Whole saliva proteins in human chronic periodontitis versus periodontal health, adults aged 35–44

Whole saliva was collected with Salivette devices from non-smoking, non-diabetic adults aged 35–44 drawn from a population-based cohort. Chronic periodontitis cases had deep periodontal pockets at several sites and gum bleeding, while controls had shallow pockets and little bleeding on probing. Cases and controls were matched for age and sex. Proteins were digested and quantified by label-free data-independent LC-MS.

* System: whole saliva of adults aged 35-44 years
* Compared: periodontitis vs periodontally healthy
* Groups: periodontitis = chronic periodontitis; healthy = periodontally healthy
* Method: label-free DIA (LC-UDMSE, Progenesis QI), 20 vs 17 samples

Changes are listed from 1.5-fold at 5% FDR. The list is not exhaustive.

Of 1194 proteins tested, 2 were higher and none lower in “periodontitis” than in “healthy”.

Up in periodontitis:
* HBB – Hemoglobin subunit beta: 2.7-fold, 19/20 agree
* PRTN3 – Myeloblastin: 2.5-fold, 19/20 agree

Both proteins higher in periodontitis point to inflamed, bleeding gums. Hemoglobin beta most likely reflects blood entering the mouth from diseased gum pockets, and myeloblastin (proteinase 3) is a serine protease released by neutrophils.